## Solanum lycopersicum A0A3Q7ENY7, dihydrolipoyl dehydrogenase

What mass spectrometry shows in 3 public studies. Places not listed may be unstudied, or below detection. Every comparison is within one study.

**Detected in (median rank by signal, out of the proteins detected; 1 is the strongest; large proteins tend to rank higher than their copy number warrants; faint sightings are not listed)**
stamen	no. 220 of 2100 (1 study)
leaf	no. 440 of 2100 (1 study)

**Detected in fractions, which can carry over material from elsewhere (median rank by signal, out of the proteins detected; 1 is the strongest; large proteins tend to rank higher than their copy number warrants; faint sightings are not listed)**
phloem exudate	no. 320 of 1900 (1 study)